hflX (GTPase HflX), Bacillus subtilis [P94478]

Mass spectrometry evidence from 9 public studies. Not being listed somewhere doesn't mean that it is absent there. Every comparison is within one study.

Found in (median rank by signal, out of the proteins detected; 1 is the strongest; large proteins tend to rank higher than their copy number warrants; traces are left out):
spores	#540 of 1500 (2 studies, 400 to 690)
spores and germinating cells	#670 of 1500 (1 study)
pellicle biofilm	#950 of 2500 (1 study)
cultured cells	#830 of 1700 (5 studies, 510 to 1000)

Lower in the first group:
32 h vs 8 h of biofilm growth, in pellicle biofilm of Bacillus subtilis NCIB 3610: 1.5x (n=3)